## vcl (Vinculin), Xenopus tropicalis

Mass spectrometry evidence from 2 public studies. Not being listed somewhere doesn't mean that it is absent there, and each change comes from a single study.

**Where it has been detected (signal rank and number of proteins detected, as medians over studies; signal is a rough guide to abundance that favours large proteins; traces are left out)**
  embryo	rank 110 of 1900 (1 study)
  toe tip	rank 130 of 2300 (1 study)
  back skin	rank 190 of 2100 (1 study)
  toe tip with claw	rank 210 of 2100 (1 study)